**Mus musculus Evl (Ena/VASP-like protein) [P70429]**

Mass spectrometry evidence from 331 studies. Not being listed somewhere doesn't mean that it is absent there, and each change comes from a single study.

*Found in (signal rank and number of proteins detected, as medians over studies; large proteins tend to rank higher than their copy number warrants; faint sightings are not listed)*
  blood myeloid cells [rank 210 of 6000 (1 study)]
  natural killer cells [rank 230 of 4600 (1 study)]
  naive CD8+ T cells [rank 310 of 4700 (2 studies, 190 to 430)]
  spleen T cells [rank 260 of 3300 (1 study)]
  splenic red pulp macrophages [rank 370 of 6400 (1 study)]
  induced regulatory T cells [rank 390 of 3800 (1 study)]
  alveolar macrophages [rank 410 of 4000 (1 study)]
  CD4+ T cells [rank 510 of 6100 (9 studies, middle half 380 to 610)]
  activated splenocytes [rank 560 of 5000 (1 study)]
  B cells [rank 650 of 6000 (3 studies, 590 to 1100)]
  cultured microglia [rank 720 of 7000 (1 study)]
  gonadal white adipocytes [rank 760 of 7600 (1 study)]
  marginal zone B cells [rank 620 of 4900 (1 study)]
  splenic marginal zone B cells [rank 620 of 4900 (1 study)]
  CD8+ T cells [rank 720 of 6500 (15 studies, middle half 410 to 990)]
  naive CD4+ T cells [rank 530 of 3500 (4 studies, 160 to 1200)]
  T cells [rank 660 of 5100 (4 studies, 380 to 1100)]
  lymph node T cells [rank 770 of 7000 (1 study)]
  MutuDC cells [rank 750 of 6400 (1 study)]
  cytotoxic T cells [rank 810 of 6600 (5 studies, 490 to 930)]
  splenic CD4+ T cells [rank 450 of 1700 (1 study)]
  liver-recruited macrophages [rank 740 of 4600 (1 study)]
  spinal cord macrophages [rank 1000 of 8400 (1 study)]
  Hoxb8-derived macrophages [rank 840 of 5100 (2 studies, 510 to 1200)]
  spleen B cells [rank 930 of 5900 (2 studies, 730 to 1100)]
  bone marrow-derived macrophages [rank 900 of 5100 (11 studies, middle half 700 to 1200)]
  Th2 cells [rank 1100 of 7200 (2 studies, 1000 to 1100)]
  activated B cells [rank 1100 of 7800 (2 studies, 820 to 1500)]
  peritoneal exudate cells [rank 920 of 4700 (1 study)]
  microglia [rank 1100 of 6100 (8 studies, middle half 860 to 1200)]
  bone marrow monocytes [rank 910 of 4100 (1 study)]
  Th17 cells [rank 990 of 4600 (2 studies, 720 to 1300)]
  spleen [rank 1200 of 6100 (13 studies, middle half 630 to 1400)]
  activated T cells [rank 720 of 2300 (1 study)]
  bone marrow-derived dendritic cells (Mus musculus with Murine coronavirus) [rank 760 of 2600 (1 study)]
  T-cell blasts [rank 1000 of 4100 (1 study)]
  preosteoclasts [rank 1200 of 5600 (1 study)]
  bone marrow inflammatory monocytes [rank 1400 of 6700 (1 study)]
  femur [rank 1300 of 6200 (1 study)]
  cortical neurons [rank 1300 of 5500 (7 studies, 180 to 2100)]
  activated CD4+ T cells [rank 1200 of 4600 (2 studies, 1100 to 1200)]
  cortical neurons (Mus musculus with West Nile virus) [rank 1300 of 4800 (1 study)]
  bone marrow-derived dendritic cells [rank 1000 of 2900 (2 studies, 590 to 1500)]
  pelvis [rank 1600 of 6100 (1 study)]
  peritoneal mast cells [rank 1400 of 4700 (1 study)]
  cultured hippocampal neurons [rank 1400 of 4400 (1 study)]
  lung neutrophils [rank 1300 of 3800 (1 study)]
  primary neurons [rank 2100 of 9200 (1 study)]
  forearm bone [rank 1700 of 6400 (1 study)]
  frontal cortex [rank 1600 of 5400 (2 studies, 1400 to 1800)]
  immortalized macrophages [rank 980 of 1900 (1 study)]
  dorsal root ganglion macrophages [rank 970 of 1900 (1 study)]
  embryo head [rank 1900 of 7400 (1 study)]
  olfactory bulb [rank 1600 of 4800 (2 studies, 1500 to 1700)]
  macrophages [rank 1700 of 5500 (2 studies, 660 to 2800)]
  thymus [rank 2100 of 7800 (3 studies, 1800 to 2600)]
  neuroblastoma tumor [rank 2300 of 8200 (2 studies, 1500 to 3000)]
  γδT17 cells [rank 2000 of 6100 (1 study)]
  bone marrow pro/pre-B cells [rank 1600 of 4200 (1 study)]
  immortalized bone marrow-derived macrophages [rank 1600 of 3900 (4 studies, 1100 to 2500)]
  cerebral cortex [rank 1900 of 5600 (12 studies, middle half 1400 to 2700)]
  calvaria [rank 1800 of 4600 (1 study)]
  cortical GFP-negative cells [rank 1500 of 3200 (1 study)]
  visceral adipose tissue [rank 2600 of 8700 (1 study)]
  striatum [rank 2100 of 5700 (7 studies, 1900 to 3200)]
  thalamus [rank 2700 of 8800 (1 study)]
  mixed forebrain culture [rank 1700 of 3300 (1 study)]
  midbrain [rank 2200 of 5100 (1 study)]
  lung tumor [rank 2200 of 5000 (2 studies, 1900 to 2500)]
  retina [rank 2400 of 5900 (6 studies, 1300 to 3500)]
  embryonic cerebral cortex [rank 2500 of 6200 (2 studies, 2000 to 2900)]
  peritoneal macrophages [rank 2600 of 6800 (1 study)]
  podocytes [rank 2700 of 7400 (1 study)]
  lineage-negative bone marrow cells [rank 2000 of 4000 (1 study)]
  hypothalamus [rank 2500 of 6200 (6 studies, 2100 to 3600)]
  prefrontal cortex [rank 2400 of 5600 (4 studies, 1900 to 3100)]
  brain [rank 2500 of 5800 (31 studies, middle half 2100 to 3000)]
  bone marrow [rank 2900 of 7600 (2 studies, 2400 to 3300)]
  epididymal white adipose tissue [rank 2500 of 5500 (4 studies, 1900 to 4900)]
  spinal cord [rank 1900 of 3300 (3 studies, 1700 to 2700)]
  blood progenitor cells [rank 3100 of 8300 (1 study)]
  hippocampus [rank 2500 of 4900 (27 studies, middle half 2100 to 2900)]
  forebrain [rank 3100 of 7600 (1 study)]
  brainstem [rank 2600 of 5000 (2 studies, 1900 to 3200)]
  lung [rank 2800 of 5800 (17 studies, middle half 2200 to 3100)]
  nucleus accumbens [rank 2700 of 5400 (1 study)]
  hippocampal neurons [rank 3300 of 7300 (2 studies, 3100 to 3500)]
  subcutaneous white adipose tissue [rank 3300 of 7100 (2 studies, 3300 to 3400)]
  cerebellum [rank 3100 of 6300 (6 studies, 2100 to 3700)]
  AML cells [rank 3000 of 5600 (1 study)]
  sciatic nerve [rank 3300 of 6700 (4 studies, 2800 to 4600)]
  cortex [rank 2600 of 4200 (3 studies, 510 to 2700)]
  intestine [rank 3600 of 7800 (2 studies, 3500 to 3800)]
  spermatogonia [rank 3600 of 7300 (1 study)]
  cardiac outflow tract [rank 3300 of 6200 (1 study)]
  ovary [rank 3500 of 6900 (2 studies, 3300 to 3700)]
  cortico-hippocampal neurons [rank 2600 of 3800 (1 study)]
  cortical cultures (Mus musculus with Human alphaherpesvirus 1) [rank 2800 of 4100 (1 study)]
  testis [rank 4000 of 7800 (4 studies, 3100 to 5100)]
  neural retina [rank 3600 of 6200 (2 studies, 2800 to 4400)]
  fibroblasts [rank 4000 of 7900 (1 study)]
  lung fibroblasts [rank 4000 of 7100 (1 study)]
  anterior presomitic mesoderm [rank 4100 of 7500 (1 study)]
  neural progenitor cells [rank 3800 of 6300 (1 study)]
  posterior presomitic mesoderm [rank 4100 of 7400 (1 study)]
  somites [rank 4200 of 7500 (1 study)]
  brown adipose tissue [rank 4300 of 7900 (1 study)]
  gonadal adipose tissue [rank 3900 of 6400 (1 study)]
  stomach [rank 4300 of 7700 (2 studies, 4100 to 4500)]
  RAW264.7 cells [rank 3600 of 5300 (3 studies, 250 to 3800)]
  subcutaneous adipose tissue [rank 4600 of 8700 (1 study)]
  neocortex [rank 3600 of 5100 (1 study)]
  dorsal root ganglion [rank 4400 of 7900 (3 studies, 3600 to 5100)]
  glomerulus [rank 4000 of 6300 (3 studies, 2500 to 5900)]
  liver [rank 4000 of 6500 (19 studies, middle half 2600 to 4400)]
  B16 cells [rank 3800 of 5600 (1 study)]
  small intestine [rank 4200 of 6900 (1 study)]
  lung adenocarcinoma cells [rank 3800 of 5500 (1 study)]
  kidney [rank 4700 of 8200 (3 studies, 690 to 4900)]
  liver sinusoidal endothelial cells [rank 4200 of 6500 (1 study)]
  MIN6 cells [rank 4800 of 8300 (1 study)]
  colon [rank 5000 of 8800 (3 studies, 3100 to 5800)]
  diaphragm [rank 4200 of 6100 (1 study)]
  large intestine [rank 4600 of 7300 (1 study)]
  glomeruli [rank 5400 of 9700 (1 study)]
  spermatocytes [rank 4600 of 7000 (1 study)]
  embryonic fibroblasts [rank 5200 of 8800 (1 study)]
  mammary xenograft tumor (Homo sapiens with Mus musculus) [rank 5000 of 8100 (1 study)]
  kidney glomerulus [rank 5900 of 8800 (1 study)]

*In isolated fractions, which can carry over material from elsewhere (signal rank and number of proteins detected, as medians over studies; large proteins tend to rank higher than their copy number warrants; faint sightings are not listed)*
  bone marrow-derived dendritic cells, phagosomes [rank 160 of 2300 (1 study)]
  spleen, integral membranes [rank 210 of 2200 (1 study)]
  gonadal white adipocytes, culture medium [rank 520 of 6900 (1 study)]
  T cells, extracellular vesicles [rank 180 of 620 (1 study)]
  T-cell blasts, T-cell immunological synaptosomes [rank 500 of 3300 (1 study)]
  cytotoxic T cells, extracellular vesicles [rank 460 of 1500 (1 study)]
  liver, extracellular matrix [rank 670 of 2800 (1 study)]
  cerebral cortex, synaptoneurosomes [rank 1400 of 8600 (1 study)]
  cortical neuron neurites, neurites [rank 1100 of 4500 (1 study)]
  brain, synaptoneurosomes [rank 1100 of 4300 (1 study)]
  bone marrow, cytoplasm [rank 1600 of 7300 (1 study)]
  lung, nuclear extract [rank 1700 of 7400 (1 study)]
  cortical neuron soma, soma [rank 1700 of 5800 (1 study)]
  brain microvessels, microvascular fragments [rank 2500 of 9100 (1 study)]

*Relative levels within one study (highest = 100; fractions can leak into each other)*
  spleen 100, telencephalon 15, cerebellum 15, skeletal muscle 9, down to heart 5
  kidney 100, spleen 100, lung 40, thymus 21
  cultured microglia 100, microglia 66, BV-2 cells 1
  brain 100, liver 26, kidney 20
  spleen 100, brain 66, bone marrow 50, lung 39, down to large intestine 20
  fractions of neural stem cells: nucleus 100, whole 31, cytosol 20
  olfactory bulb 100, frontal cortex 94, tectum 91, striatum 81, down to cerebellum 44

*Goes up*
  GATA-2 -77 enhancer mutant vs wild type — FACS-sorted blood progenitor cells from mice — 1.8x (n=3)
  Compound 27 Elovl1 inhibitor (5 days) vs vehicle — cytoplasmic fraction of bone marrow cells from INR leukemic mice co-cultured with bone marrow endothelial cells — 2.8x (n=3)
  Compound 27 Elovl1 inhibitor (7 days) vs vehicle — membrane fraction of bone marrow cells from INR leukemic mice co-cultured with bone marrow endothelial cells — 2.9x (n=3)
  leukemia with heterozygous mutant IL7R vs control pro/pre-B cells — sorted CD45-intermediate B220-intermediate IgM-negative pro- and pre-B cell precursors from bone marrow of mice — 2.2x (n=3)
  Emc3 knockout vs floxed control — brown adipose tissue of mice — 4x (n=3)
  T-cadherin siRNA vs control siRNA — C2C12 mouse myotubes — 1.6x (n=4)
  PD184352 (2 uM) vs no inhibitor, both GP33-stimulated for 24 h — CD8 T cells sorted from lymph nodes of P14 TCR-transgenic mice after in vitro peptide stimulation — 1.6x (n=3)
  lysolecithin lesion at 7 dpi vs no injection — corpus callosum of mice — 1.6x (n=4)
  lysolecithin lesion at 14 dpi vs no injection — corpus callosum of mice — 1.9x (n=5)
  8 weeks high-fat diet vs 8 weeks regular chow — epididymal visceral white adipose tissue of mice — 17x (n=5)
  4 weeks high-fat diet then 4 weeks chow vs 8 weeks regular chow — epididymal visceral white adipose tissue of mice — 31x (n=5)
  medium from Atg7 knockout adipocytes vs medium from wild type adipocytes, both on high-fat diet — medium conditioned for 24 h by gonadal white adipose tissue adipocytes from high-fat-diet-fed mice — 1.5x (n=4)
  heterozygous Chchd10 mutant knock-in vs wild type — heart tissue of mice — 1.4x (n=4)
  extracellular Kdo2-lipid A (1 ng/mL, 24 h) vs untreated — immortalized bone-marrow-derived macrophages from mice — 2.1x (n=3)
  Foxn1 overexpression vs GFP control, both in hypoxia — cultured mouse keratinocytes co-cultured with dermal fibroblasts — 1.9x
  AML1-ETO-driven vs MLL-AF9-driven leukemia — leukemia stem cell-enriched GFP+Kit+ bone marrow cells from mice transplanted with LSK cells transduced with an oncogene — 5.2x (n=4)
  Slc6a6 (TauT) knockout vs wild type — Lin-negative leukemia stem cells sorted from spleens of leukemic mice — 3.3x (n=5)
  CDAHFD vs regular chow — liver of mice — 2.8x (n=6)
  CCl4 vs olive oil control — liver of male C57BL/6 mice — 2.1x (n=3)
  hepatocyte Tsc1 knockout with RagA GTP vs wild type — livers of adult female mice after 24 h fasting — 2.1x (n=4)
  advanced NASH (fibrotic) vs normal — liver of mice — 2.6x (n=8)
  high-fat diet vs regular chow diet, 6 months — liver of Ldlr-deficient mice — 11x (n=6)
  arachidonic acid-rich ARASCO oil diet vs standard HFFC diet, in Faah S268D knock-in mice — liver of adult mice fed a high-fat, high-fructose, high-cholesterol (HFFC) diet — 1.5x (n=7)
  fast food-mimicking diet vs low-fat diet, both at 22 °C for 24 weeks — liver of adult male mice — 3.3x (n=6)
  high-fat diet vs normal chow diet — liver of mice — 2x (n=8)
  Neisseria OMVs (50 µg/mL, 24 h) vs PBS — mouse macrophages in culture — 1.6x (n=3)
  cerulein-induced acute pancreatitis vs sham — pancreas of mice — 2.8x (n=6)
  IFN-γ activation vs resting — phagosomes isolated from RAW264.7 mouse macrophages — 85x (n=3)
  Pkp2 conditional knockout vs control — right ventricle of mice — 1.8x (n=5)
  zygotene vs leptotene spermatocytes — sorted male germ cells from mouse testis — 3x (n=3)
  4 weeks vs 1 week of age — spleen of C57BL/6J mice — 2.5x (n=10)
  high-fat diet vs control diet — visceral white adipose tissue of adult male C57BL/6 mice — 5.5x (n=6)

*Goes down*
  LPS + IL-4 stimulation vs naive — primary B cells from mouse lymph nodes, activated in culture — 2.1x (n=3)
  activated vs naive — primary B cells from mouse lymph nodes — 2.9x (n=3)
  LPS and IL-4 (24 h) vs naive — CD19+ B cells sorted from lymph nodes of adult C57BL/6 mice — 1.5x (n=3)
  TLR9 ligand added vs none, in wild-type B cells stimulated with anti-IgM and anti-CD40 — splenic CD23+ B cells from mice, purified and stimulated in vitro — 1.4x (n=4)
  TLR9 ligand added vs none, in Rock1 knockout B cells stimulated with anti-IgM and anti-CD40 — splenic CD23+ B cells from mice, purified and stimulated in vitro — 1.3x (n=4)
  anti-CD40 + IL-4 (40 h) vs naive — B cells purified from lymph nodes of adult C57BL/6 mice — 1.5x (n=3)
  anti-IgM + anti-CD40 (40 h) vs naive — B cells purified from lymph nodes of adult C57BL/6 mice — 1.9x (n=3)
  anti-IgM + anti-CD40 + IL-4 (40 h) vs naive — B cells purified from lymph nodes of adult C57BL/6 mice — 2.1x (n=3)
  anti-IgM + IL-4 (40 h) vs naive — B cells purified from lymph nodes of adult C57BL/6 mice — 2x (n=3)
  methyl beta-cyclodextrin (6 h) vs vehicle — membrane fraction of bone marrow cells from INR leukemic mice cultured ex vivo — 1.7x (n=3)
  4 weeks vs 1 week of age — brain of C57BL/6J mice — 1.8x (n=9)
  CD3/CD28 activation for 24 h vs non-stimulated, empty vector — primary CD4+ T cells from mice transduced with an empty vector — 2x (n=4)
  CD3/CD28 activation for 48 h vs non-stimulated, empty vector — primary CD4+ T cells from mice transduced with an empty vector — 2.5x (n=4)
  CD3/CD28 stimulation for 48 h vs not stimulated, Foxk1 knockout — CD8+ T cells from wild-type mice — 3.3x (n=4)
  Kdm5b knockout pool vs wild type, both with LPS for 24 h — immortalized adult-derived mouse microglial (IMG) cells — 1.9x (n=3)
  LPS (12 h) vs untreated — immortalised bone marrow-derived macrophages (iBMDM) from mice, control sgRNA — 1.6x (n=4)
  high-fat diet-induced obesity vs chow-fed control — inguinal white adipose tissue of adult male C57BL/6J mice — 1.6x (n=5)
  4 weeks vs 1 week of age — kidney of C57BL/6J mice — 1.9x (n=10)
  NPLC0393 vs no NPLC0393, both with CCl4 — liver of male C57BL/6 mice — 1.7x (n=3)
  4 weeks vs 1 week of age — liver of C57BL/6J mice — 1.9x (n=10)
  24 h 2D culture of primary hepatocytes vs whole liver — primary hepatocytes isolated from liver of adult male C57BL/6NTac mice and 2D-cultured vs liver of adult male C57BL/6NTac mice — quantified only in Liver (n=8)
  early diplotene vs late pachytene spermatocytes — sorted male germ cells from mouse testis — 5.1x (n=3)
  activated (CD11a-positive) vs control (CD11a-negative) CD4+ T cells, in wild-type mice — flow-sorted splenic CD4+ T cells from Plasmodium chabaudi-infected mice at day 6 of infection — 1.8x (n=3)
  activated (CD11a-positive) vs control (CD11a-negative) CD4+ T cells, in P2rx7 knockout mice — flow-sorted splenic CD4+ T cells from Plasmodium chabaudi-infected mice at day 6 of infection — 2.5x (n=3)
  cold (5 °C) vs thermoneutral (30 °C), 3 weeks — subcutaneous white adipose tissue of male C57BL/6J mice — 2x (n=5)
  IL-1β and IL-23 (psoriatic) vs IL-7 alone (homeostatic) — in vitro-expanded IL-17-producing γδ T cells from mouse lymph nodes — 1.6x (n=12)

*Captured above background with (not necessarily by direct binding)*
  PKA phospho-substrate antibody pull-down vs IgG control — anti-PKA phospho-substrate (RRXS/T) pull-downs from wild-type mouse brain — quantified only in PKA substrate IP (n=4)
  anti-MYT1L pull-down vs IgG control, in wild-type mice — immunoprecipitates from brain hemispheres of newborn (P0) mice — 1400x (n=3)
  anti-MYT1L pull-down vs IgG control, in heterozygous Myt1l mutant mice — immunoprecipitates from brain hemispheres of newborn (P0) mice — 900x (n=3)
  anti-MYT1L pull-down vs IgG control, in homozygous Myt1l mutant mice — immunoprecipitates from brain hemispheres of newborn (P0) mice — 1300x (n=3)
  Myc-BirA*-TRIM9 deltaRING pull-down vs Myc-BirA* alone — streptavidin pull-downs of biotinylated proteins from cultured mouse embryonic cortical neurons — 19x (n=2)
  Myc-BirA*-TRIM67 deltaRING pull-down vs Myc-BirA* alone — streptavidin pull-downs of biotinylated proteins from cultured mouse embryonic cortical neurons — 9.2x (n=2)
  BirA*-zyxin proximity labelling vs BirA* control — streptavidin pull-downs of biotinylated proteins from mouse im-PSC-C2 pancreatic fibroblasts — quantified only in Zyxin bait (n=3)

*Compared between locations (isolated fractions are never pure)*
  CD11b-high vs CD11b-low precursors, both from control mice — Mus musculus bone marrow monocytes — 1.5x higher (n=4)
  brain capillary fraction vs whole brain lysate — Mus musculus — 5x lower (n=4)
  isolated brain endothelial cells vs full brain tissue — Mus musculus — 4.8x lower (n=4)
  cerebellum vs frontal cortex — Mus musculus — 2.2x lower (n=8)
  GFP-positive interneurons vs GFP-negative cells, both from sham mice — Mus musculus — 1.6x lower (n=6)
  dorsal spinal cord vs dorsal root ganglia — Mus musculus — 1.6x higher (n=6)
  kidney vs brain — Mus musculus — 5x lower (n=2)
  liver vs brain — Mus musculus — 3.9x lower (n=2)
  lung vs kidney — Mus musculus — 2.7x lower (n=3)
  lung vs liver, ZT7 — Mus musculus nuclear extract — 3.4x higher (n=3)
  lung vs liver, ZT10 — Mus musculus nuclear extract — 3x higher (n=3)
  nucleus vs whole cell input — mouse neural stem cells — 3.2x higher (n=4)
  nucleus vs cytosol — mouse neural stem cells — 4.8x higher (n=4)
  TIS vs parental cell lysate — Mus musculus T-cell blasts — 3.7x higher (n=3)
  exosomes vs parental cell lysate — Mus musculus T-cell blasts — 2.7x lower (n=3)
  thymus vs spleen — Mus musculus — 5.5x lower (n=3)

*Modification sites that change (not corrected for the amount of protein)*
  S150 phosphorylation (P70429): pilocarpine-induced status epilepticus vs mock treatment, both 4 h after, diazepam given to both — hippocampus of adult male C57BL/6N mice — 1.7x lower (n=4)
  S240 phosphorylation (P70429): TrkC D240A;D242A knock-in vs wild type — cortex of 4-6 week-old mice — 1.5x lower (n=4)
  S244 phosphorylation (P70429): 1-NM-PP1 vs DMSO pretreatment, both with 4OHT induction — Erk1-knockout, Erk2-null mouse embryonic stem cells expressing analogue-sensitive Erk2 Q103A and inducible cRAF-ErT2 — 1.4x lower (n=3)
  S244 phosphorylation (P70429): 32 °C vs 37 °C, both in 350 mOsm/l medium — quiescent primary lung fibroblasts from mice, grown to confluence in culture — 1.5x higher (n=2)
  S257 phosphorylation (P70429): HBSS starvation (1 h) vs fed DMEM, in ULK1-re-expressing cells — ULK1/ULK2 double knockout mouse embryonic fibroblasts — 1.8x lower (n=5)
  S257 phosphorylation (P70429): 32 °C vs 37 °C, both in 350 mOsm/l medium — quiescent primary lung fibroblasts from mice, grown to confluence in culture — 1.5x higher (n=2)
  S258 phosphorylation (P70429): HBSS starvation (1 h) vs fed DMEM, in ULK1-re-expressing cells — ULK1/ULK2 double knockout mouse embryonic fibroblasts — 1.7x lower (n=5)
  S347 phosphorylation (P70429): 4OHT induction of cRAF-ErT2 (2 h) vs non-induced, both with DMSO — Erk1-knockout, Erk2-null mouse embryonic stem cells expressing analogue-sensitive Erk2 Q103A and inducible cRAF-ErT2 — 1.9x higher (n=3)
  S347 phosphorylation (P70429): 1-NM-PP1 vs DMSO pretreatment, both with 4OHT induction — Erk1-knockout, Erk2-null mouse embryonic stem cells expressing analogue-sensitive Erk2 Q103A and inducible cRAF-ErT2 — 1.7x lower (n=3)
  S367 phosphorylation (P70429): BCNU and auranofin (2 h) vs untreated, both stimulated with insulin — 3T3-L1 adipocytes differentiated in culture from fibroblasts — 1.7x higher (n=4)
  T301 phosphorylation (P70429): pilocarpine-induced status epilepticus vs mock treatment, both 4 h after, diazepam given to both — hippocampus of adult male C57BL/6N mice — 1.4x higher (n=4)
  T341 phosphorylation (P70429): 4OHT induction of cRAF-ErT2 (2 h) vs non-induced, both with DMSO — Erk1-knockout, Erk2-null mouse embryonic stem cells expressing analogue-sensitive Erk2 Q103A and inducible cRAF-ErT2 — 3.3x higher (n=3)
  T341 phosphorylation (P70429): 1-NM-PP1 vs DMSO pretreatment, both with 4OHT induction — Erk1-knockout, Erk2-null mouse embryonic stem cells expressing analogue-sensitive Erk2 Q103A and inducible cRAF-ErT2 — 2.1x lower (n=3)
  T341 phosphorylation (P70429): pilocarpine-induced status epilepticus vs mock treatment, both 24 h after, diazepam given to both — hippocampus of adult male C57BL/6N mice — 1.5x higher (n=4)